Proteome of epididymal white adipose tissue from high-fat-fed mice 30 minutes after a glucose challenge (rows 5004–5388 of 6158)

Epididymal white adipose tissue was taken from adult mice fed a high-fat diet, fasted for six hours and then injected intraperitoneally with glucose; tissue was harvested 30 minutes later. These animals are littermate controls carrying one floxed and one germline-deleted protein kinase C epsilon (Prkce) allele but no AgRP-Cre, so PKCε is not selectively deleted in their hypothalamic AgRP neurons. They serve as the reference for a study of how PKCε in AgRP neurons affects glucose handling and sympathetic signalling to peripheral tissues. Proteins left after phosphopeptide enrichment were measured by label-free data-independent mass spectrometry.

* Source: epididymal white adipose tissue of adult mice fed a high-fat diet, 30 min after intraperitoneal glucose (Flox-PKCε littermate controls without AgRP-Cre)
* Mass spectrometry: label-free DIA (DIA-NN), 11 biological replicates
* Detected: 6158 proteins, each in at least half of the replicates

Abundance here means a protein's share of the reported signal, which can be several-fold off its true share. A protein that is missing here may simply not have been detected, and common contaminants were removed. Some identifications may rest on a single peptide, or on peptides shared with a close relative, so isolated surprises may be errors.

* Mrps30 [7.1 ppm, detected in 9 of 11]
* Rufy2 [7.1 ppm, detected in 7 of 11]
* Smarcc1 [7 ppm]
* Ints1 [7 ppm]
* Atp11c [7 ppm, detected in 10 of 11]
* Kirrel1 [7 ppm]
* Nck2 [7 ppm]
* Mettl16 [7 ppm]
* Irak2 [7 ppm, detected in 9 of 11]
* Casp12 [7 ppm]
* Pacc1 [7 ppm, detected in 10 of 11]
* Bmp2k [7 ppm]
* Tgfbrap1 [7 ppm]
* Becn1 [7 ppm]
* Plaur [7 ppm, detected in 10 of 11]
* Gprin3 [7 ppm]
* Abca7 [7 ppm, detected in 9 of 11]
* Cxadr [6.9 ppm]
* Xrcc6 [6.9 ppm]
* Mgat4b [6.9 ppm, detected in 10 of 11]
* Spats2 [6.9 ppm]
* Vav2 [6.9 ppm, detected in 7 of 11]
* Exosc10 [6.9 ppm]
* Arhgef10 [6.9 ppm]
* Cxxc1 [6.9 ppm]
* Rbm7 [6.9 ppm]
* Mfsd12 [6.9 ppm, detected in 7 of 11]
* Arhgap9 [6.9 ppm, detected in 6 of 11]
* Pptc7 [6.9 ppm]
* Scarf1 [6.9 ppm, detected in 10 of 11]
* Nol7 [6.9 ppm, detected in 10 of 11]
* Ocrl [6.9 ppm]
* Pank4 [6.9 ppm]
* Phax [6.9 ppm]
* Ecd [6.8 ppm]
* Rft1 [6.8 ppm]
* Rnf2 [6.8 ppm]
* Gmip [6.8 ppm, detected in 10 of 11]
* Chst12 [6.8 ppm]
* Slc39a6 [6.8 ppm, detected in 7 of 11]
* Gpr180 [6.8 ppm]
* Rrad [6.8 ppm, detected in 9 of 11]
* Atg12 [6.7 ppm, detected in 10 of 11]
* F2rl2 [6.7 ppm, detected in 8 of 11]
* Serinc1 [6.7 ppm]
* Mtmr2 [6.7 ppm, detected in 10 of 11]
* Myl6b [6.7 ppm]
* Mmp2 [6.7 ppm]
* Atrx [6.7 ppm]
* Itgb1bp1 [6.7 ppm]
* Atg4b [6.7 ppm, detected in 8 of 11]
* Gigyf2 [6.7 ppm]
* Trpv2 [6.7 ppm]
* Adam9 [6.7 ppm]
* Hsd3b7 [6.7 ppm, detected in 10 of 11]
* Fndc1 [6.7 ppm]
* Anapc4 [6.7 ppm]
* Marveld1 [6.6 ppm]
* Lrch4 [6.6 ppm, detected in 9 of 11]
* Pak4 [6.6 ppm, detected in 10 of 11]
* Ccnyl1 [6.6 ppm, detected in 8 of 11]
* Exoc6 [6.6 ppm]
* Alg10b [6.6 ppm, detected in 10 of 11]
* Ubash3b [6.6 ppm]
* Sh3d19 [6.6 ppm]
* Szrd1 [6.6 ppm, detected in 9 of 11]
* Mt2 [6.6 ppm]
* Igkv12-41 [6.6 ppm, detected in 7 of 11]
* Mknk1 [6.6 ppm, detected in 8 of 11]
* Ly9 [6.6 ppm, detected in 9 of 11]
* Orm2 [6.6 ppm]
* Hid1 [6.5 ppm, detected in 10 of 11]
* Rnf13 [6.5 ppm, detected in 8 of 11]
* Lyst [6.5 ppm]
* Usp30 [6.5 ppm]
* Minpp1 [6.5 ppm]
* Zc3h18 [6.5 ppm]
* Cep131 [6.5 ppm, detected in 7 of 11]
* Yars2 [6.5 ppm]
* Pip4p2 [6.5 ppm]
* Fgfr1op2 [6.5 ppm]
* Pum3 [6.5 ppm, detected in 10 of 11]
* Ubr2 [6.5 ppm]
* Trim33 [6.5 ppm]
* Map3k3 [6.5 ppm, detected in 10 of 11]
* Rsf1 [6.5 ppm]
* Nsun4 [6.5 ppm, detected in 9 of 11]
* Maz [6.5 ppm, detected in 10 of 11]
* Cyp4f16 [6.5 ppm, detected in 10 of 11]
* Mbd3 [6.4 ppm]
* Amz2 [6.4 ppm]
* Igtp [6.4 ppm, detected in 7 of 11]
* S1pr1 [6.4 ppm, detected in 9 of 11]
* Tlr13 [6.4 ppm, detected in 9 of 11]
* Top3b [6.4 ppm]
* Thyn1 [6.4 ppm]
* Arhgef10l [6.4 ppm, detected in 7 of 11]
* Rbms1 [6.4 ppm, detected in 8 of 11]
* Tnfrsf1b [6.4 ppm, detected in 9 of 11]
* Ccnk [6.4 ppm]
* Fryl [6.4 ppm]
* Med15 [6.4 ppm]
* Dock5 [6.4 ppm]
* Araf [6.4 ppm, detected in 9 of 11]
* Tefm [6.4 ppm]
* Ighv14-2 [6.4 ppm, detected in 9 of 11]
* Agpat4 [6.4 ppm, detected in 10 of 11]
* Capn7 [6.4 ppm]
* Hmbox1 [6.4 ppm, detected in 7 of 11]
* Smtn [6.4 ppm]
* Glt8d1 [6.3 ppm, detected in 10 of 11]
* Kif21a [6.3 ppm]
* Frmd4b [6.3 ppm, detected in 10 of 11]
* Agmo [6.3 ppm]
* Cdkn1b [6.3 ppm]
* Ubr1 [6.3 ppm, detected in 10 of 11]
* Ube3b [6.3 ppm, detected in 10 of 11]
* Pphln1 [6.3 ppm, detected in 9 of 11]
* Sdr39u1 [6.3 ppm]
* Mrpl11 [6.3 ppm, detected in 9 of 11]
* Wdr6 [6.3 ppm]
* Gga3 [6.3 ppm, detected in 9 of 11]
* Vamp7 [6.3 ppm, detected in 10 of 11]
* Stn1 [6.3 ppm]
* Rasa2 [6.3 ppm]
* Pcdh7 [6.3 ppm]
* B4gat1 [6.3 ppm, detected in 9 of 11]
* Slc2a1 [6.3 ppm]
* Abcd4 [6.3 ppm, detected in 10 of 11]
* Inpp4b [6.3 ppm]
* Cradd [6.3 ppm]
* Haus2 [6.2 ppm]
* Larp4 [6.2 ppm]
* Adgrf5 [6.2 ppm]
* Cux1 [6.2 ppm]
* Cmah [6.2 ppm]
* Rbck1 [6.2 ppm, detected in 10 of 11]
* Rbm6 [6.2 ppm, detected in 10 of 11]
* Focad [6.2 ppm]
* Usp46 [6.2 ppm, detected in 10 of 11]
* Tars3 [6.2 ppm]
* Gnmt [6.2 ppm, detected in 10 of 11]
* Pcyox1l [6.2 ppm, detected in 8 of 11]
* Tspan9 [6.2 ppm]
* Trmt10a [6.2 ppm, detected in 9 of 11]
* Coq3 [6.2 ppm]
* Prpf38b [6.2 ppm, detected in 10 of 11]
* Dpep2 [6.2 ppm, detected in 9 of 11]
* Pnpla6 [6.2 ppm]
* Myct1 [6.2 ppm, detected in 10 of 11]
* Mxra7 [6.1 ppm]
* Ankle2 [6.1 ppm]
* Gdf3 [6.1 ppm, detected in 7 of 11]
* Cyp4f17 [6.1 ppm]
* Hps3 [6.1 ppm]
* Miga2 [6.1 ppm]
* Rapgef1 [6.1 ppm]
* Zwint [6.1 ppm, detected in 8 of 11]
* Sap30bp [6.1 ppm, detected in 8 of 11]
* Cers6 [6.1 ppm, detected in 8 of 11]
* Nadsyn1 [6.1 ppm]
* Src [6.1 ppm]
* Prmt9 [6.1 ppm]
* Cdin1 [6.1 ppm]
* Cyp4f13 [6.1 ppm]
* Hpf1 [6.1 ppm]
* Rabac1 [6.1 ppm, detected in 7 of 11]
* Tox4 [6.1 ppm, detected in 10 of 11]
* Fto [6.1 ppm]
* Smg1 [6.1 ppm]
* Cmc1 [6.1 ppm]
* Cinp [6 ppm, detected in 10 of 11]
* Foxp4 [6 ppm, detected in 8 of 11]
* Triap1 [6 ppm, detected in 10 of 11]
* Iqsec2 [6 ppm]
* Itsn2 [6 ppm, detected in 10 of 11]
* Lias [6 ppm]
* Ttc17 [6 ppm]
* Filip1l [6 ppm]
* Reck [6 ppm]
* Micu1 [6 ppm]
* Rilpl1 [6 ppm]
* Ythdf1 [6 ppm, detected in 10 of 11]
* Mrtfb [5.9 ppm, detected in 9 of 11]
* Lemd3 [5.9 ppm]
* Jmjd1c [5.9 ppm, detected in 10 of 11]
* Fam136a [5.9 ppm, detected in 10 of 11]
* Nfic [5.9 ppm]
* Rpl7l1 [5.9 ppm, detected in 8 of 11]
* Mrps11 [5.9 ppm]
* Tex10 [5.9 ppm]
* Cd276 [5.9 ppm]
* Gtpbp4 [5.9 ppm, detected in 9 of 11]
* Casp9 [5.9 ppm]
* Ak4 [5.9 ppm]
* Ssc5d [5.9 ppm]
* Vps8 [5.9 ppm]
* Dapk1 [5.9 ppm, detected in 10 of 11]
* Timm17b [5.9 ppm, detected in 9 of 11]
* Phka1 [5.9 ppm, detected in 10 of 11]
* Slc7a6os [5.9 ppm]
* Cdc34 [5.8 ppm]
* Arhgap23 [5.8 ppm]
* Adcy4 [5.8 ppm]
* Ctsk [5.8 ppm, detected in 7 of 11]
* Mrpl32 [5.8 ppm]
* Coq8a [5.8 ppm]
* Cln3 [5.8 ppm]
* Dcaf5 [5.8 ppm]
* Pip5k1a [5.8 ppm, detected in 9 of 11]
* Srpra [5.8 ppm, detected in 6 of 11]
* Upp1 [5.8 ppm, detected in 9 of 11]
* Nsun6 [5.8 ppm]
* Psen2 [5.8 ppm]
* Gtf2e2 [5.7 ppm]
* Exosc1 [5.7 ppm]
* Ring1 [5.7 ppm]
* Smpd3 [5.7 ppm]
* Mios [5.7 ppm]
* Osmr [5.7 ppm, detected in 9 of 11]
* Polr2l [5.7 ppm]
* Mark3 [5.7 ppm]
* Pja2 [5.7 ppm]
* Utp14a [5.7 ppm, detected in 10 of 11]
* Usp12 [5.7 ppm]
* Nt5m [5.7 ppm]
* Plxna2 [5.7 ppm]
* Sfrp1 [5.7 ppm, detected in 7 of 11]
* Tbl1xr1 [5.7 ppm]
* Gas1 [5.7 ppm]
* Micall2 [5.7 ppm, detected in 7 of 11]
* Ccl6 [5.6 ppm]
* Abitram [5.6 ppm]
* Clec12a [5.6 ppm, detected in 10 of 11]
* Lrrc58 [5.6 ppm]
* Map3k5 [5.6 ppm]
* Zfand2b [5.6 ppm]
* Mindy2 [5.6 ppm, detected in 10 of 11]
* Wdr82 [5.6 ppm, detected in 10 of 11]
* Atp1b1 [5.6 ppm]
* Eif2b1 [5.6 ppm, detected in 8 of 11]
* Plxdc1 [5.6 ppm, detected in 9 of 11]
* Zmynd11 [5.6 ppm, detected in 10 of 11]
* Rps4l [5.6 ppm]
* Nkain4 [5.6 ppm]
* 2310061I04Rik [5.6 ppm]
* Timmdc1 [5.6 ppm, detected in 8 of 11]
* Dok3 [5.6 ppm]
* Hcar2 [5.5 ppm, detected in 10 of 11]
* Gtf2h1 [5.5 ppm, detected in 8 of 11]
* Pdgfra [5.5 ppm, detected in 10 of 11]
* Chchd1 [5.5 ppm, detected in 8 of 11]
* Nxn [5.5 ppm]
* Igkv6-23 [5.5 ppm, detected in 8 of 11]
* Tmem168 [5.5 ppm, detected in 9 of 11]
* 1810009N02Rik [5.5 ppm]
* Chrne [5.5 ppm, detected in 10 of 11]
* Pla2r1 [5.5 ppm, detected in 6 of 11]
* Xab2 [5.5 ppm, detected in 10 of 11]
* Cstf3 [5.5 ppm, detected in 10 of 11]
* Snx17 [5.5 ppm, detected in 6 of 11]
* Grcc10 [5.5 ppm, detected in 8 of 11]
* Cdk1 [5.5 ppm, detected in 10 of 11]
* Vmn1r54 [5.5 ppm]
* Mrpl33 [5.4 ppm]
* Dpf2 [5.4 ppm]
* Fcgr3 [5.4 ppm, detected in 6 of 11]
* Sestd1 [5.4 ppm, detected in 10 of 11]
* Gtpbp8 [5.4 ppm, detected in 7 of 11]
* Vrk2 [5.4 ppm, detected in 6 of 11]
* Abcc3 [5.4 ppm, detected in 7 of 11]
* Mvb12b [5.4 ppm]
* Pomp [5.4 ppm]
* Imp4 [5.4 ppm, detected in 8 of 11]
* Txndc11 [5.4 ppm]
* Fam20c [5.4 ppm, detected in 9 of 11]
* Pde3a [5.4 ppm, detected in 10 of 11]
* Iws1 [5.4 ppm]
* Mtg1 [5.4 ppm]
* Dennd2a [5.4 ppm]
* Borcs8 [5.4 ppm, detected in 8 of 11]
* Bloc1s2 [5.3 ppm, detected in 6 of 11]
* Ppp1r14a [5.3 ppm, detected in 7 of 11]
* Ighv5-9 [5.3 ppm, detected in 8 of 11]
* Nmnat3 [5.3 ppm, detected in 9 of 11]
* Clec11a [5.3 ppm, detected in 10 of 11]
* Tbrg4 [5.3 ppm, detected in 9 of 11]
* Cnnm2 [5.3 ppm]
* Mertk [5.3 ppm]
* Fam13a [5.3 ppm, detected in 10 of 11]
* Gab2 [5.3 ppm]
* Coa6 [5.3 ppm, detected in 10 of 11]
* Pja1 [5.3 ppm, detected in 7 of 11]
* Serpine1 [5.3 ppm]
* Mgat5 [5.3 ppm, detected in 7 of 11]
* Irs3 [5.3 ppm, detected in 9 of 11]
* Slc4a1ap [5.3 ppm]
* Gpat4 [5.3 ppm]
* Parl [5.2 ppm, detected in 10 of 11]
* Sdhaf2 [5.2 ppm]
* Dyrk1b [5.2 ppm]
* Rbsn [5.2 ppm]
* Fxyd5 [5.2 ppm, detected in 7 of 11]
* Chtop [5.2 ppm]
* Tmf1 [5.2 ppm]
* Gatad2b [5.2 ppm]
* Tlr8 [5.2 ppm, detected in 10 of 11]
* Ndufaf6 [5.2 ppm]
* Cpne8 [5.2 ppm]
* Zfyve26 [5.2 ppm, detected in 10 of 11]
* Camkmt [5.2 ppm]
* Mmachc [5.2 ppm]
* Sp110 [5.2 ppm]
* Dcun1d4 [5.2 ppm, detected in 7 of 11]
* Irf2 [5.2 ppm]
* Plekhm2 [5.1 ppm]
* Pdpr [5.1 ppm, detected in 10 of 11]
* Asap2 [5.1 ppm, detected in 6 of 11]
* Sav1 [5.1 ppm]
* Rfc4 [5.1 ppm, detected in 10 of 11]
* Hck [5.1 ppm, detected in 8 of 11]
* Kpna2 [5.1 ppm]
* Mbp [5.1 ppm]
* Clec2d [5.1 ppm]
* Mief1 [5.1 ppm]
* Rit1 [5.1 ppm]
* Med30 [5.1 ppm]
* Ccnd2 [5.1 ppm]
* Clmp [5.1 ppm]
* Epb41l3 [5.1 ppm]
* Trem2 [5.1 ppm, detected in 10 of 11]
* Fgd3 [5.1 ppm, detected in 10 of 11]
* Hip1r [5.1 ppm, detected in 10 of 11]
* Ifit1 [5.1 ppm, detected in 7 of 11]
* Tapt1 [5.1 ppm, detected in 10 of 11]
* Stag2 [5 ppm, detected in 9 of 11]
* Tesk1 [5 ppm, detected in 10 of 11]
* Bcas3 [5 ppm]
* Ccdc102a [5 ppm]
* Rnaseh2c [5 ppm, detected in 9 of 11]
* Sars2 [5 ppm]
* Ints7 [5 ppm, detected in 7 of 11]
* Lrrc32 [5 ppm, detected in 10 of 11]
* Mrpl54 [5 ppm, detected in 9 of 11]
* Prg2 [5 ppm, detected in 7 of 11]
* Mrps21 [5 ppm, detected in 9 of 11]
* Trim26 [5 ppm]
* Lrrc14 [5 ppm, detected in 10 of 11]
* 2900026A02Rik [5 ppm]
* Tlr3 [4.9 ppm, detected in 8 of 11]
* Dffa [4.9 ppm, detected in 7 of 11]
* Mogat1 [4.9 ppm]
* Ankrd40 [4.9 ppm, detected in 7 of 11]
* Fmc1 [4.9 ppm]
* Selenom [4.9 ppm, detected in 8 of 11]
* Sos1 [4.9 ppm]
* Tbc1d1 [4.9 ppm, detected in 9 of 11]
* Rptor [4.9 ppm]
* Fmnl3 [4.9 ppm]
* Mark1 [4.9 ppm, detected in 10 of 11]
* Septin1 [4.9 ppm]
* Vamp4 [4.9 ppm]
* Slc36a4 [4.9 ppm]
* F10 [4.9 ppm]
* Acap3 [4.9 ppm]
* Pold1 [4.9 ppm, detected in 8 of 11]
* Dennd5a [4.9 ppm]
* Nrcam [4.9 ppm, detected in 9 of 11]
* Bop1 [4.9 ppm, detected in 10 of 11]
* Akap7 [4.8 ppm, detected in 7 of 11]
* Thoc1 [4.8 ppm, detected in 9 of 11]
* Ints4 [4.8 ppm]
* Ano1 [4.8 ppm, detected in 9 of 11]
* Card11 [4.8 ppm, detected in 7 of 11]
* Irak1 [4.8 ppm]
* Tubgcp4 [4.8 ppm]
* Tmem45b [4.8 ppm, detected in 7 of 11]
* Hmga2 [4.8 ppm, detected in 6 of 11]
* Gdap2 [4.8 ppm]
* Zc3h7b [4.8 ppm]
* Wdr12 [4.8 ppm, detected in 10 of 11]
* Eif4ebp2 [4.7 ppm, detected in 8 of 11]
* Exog [4.7 ppm, detected in 9 of 11]
* B4galt4 [4.7 ppm]
* Lrrcc1 [4.7 ppm, detected in 6 of 11]